## Oxylipins in pulmonary arteries of normoxic adult non-pregnant ewes

Pulmonary arteries were dissected from adult non-pregnant ewes kept near sea level, as controls in a study of chronic high-altitude hypoxia. Oxylipins, oxidized fatty acid mediators that include prostaglandins, thromboxanes and lipoxygenase products, were measured with a targeted LC-MS/MS panel.

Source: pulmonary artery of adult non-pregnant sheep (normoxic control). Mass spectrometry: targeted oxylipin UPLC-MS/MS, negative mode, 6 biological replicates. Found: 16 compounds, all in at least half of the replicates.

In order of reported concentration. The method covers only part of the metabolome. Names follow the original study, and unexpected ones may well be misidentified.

  6-keto-PGF1a
  12-HETE
  9,10-Epoxystearic acid
  14-HDoHE
  12-HEPE
  PGE2
  TXB2
  PGE3
  20-HETE
  PGE1
  LTB4
  PGE2-G
  PGF2a-G
  LTB5
  PGE2-EA
  PGF2a-EA

6-keto-PGF1a, the stable breakdown product of the vasodilator prostacyclin, leads the list, as expected for vascular tissue with active cyclooxygenase. The thromboxane A2 metabolite TXB2 and PGE2 are also quantified.